# LOC100283015 (S-methyl-5-thioribose kinase), Zea mays

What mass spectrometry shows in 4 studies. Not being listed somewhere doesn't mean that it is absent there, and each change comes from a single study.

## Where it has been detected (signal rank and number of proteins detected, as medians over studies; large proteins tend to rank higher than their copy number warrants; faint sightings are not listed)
- root: #470 of 1600 (4 studies, 290 to 560)
- leaf: #580 of 1500 (1 study)

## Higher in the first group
- leaves of popcorn inbred line P2 (high nitrogen use efficiency) at V6 stage; low nitrogen (10% N) vs high nitrogen (100% N): 1.6-fold (n=3)
- leaves of popcorn inbred line L80 (low nitrogen use efficiency) at V6 stage; low nitrogen (10% N) vs high nitrogen (100% N): 1.5-fold (n=3)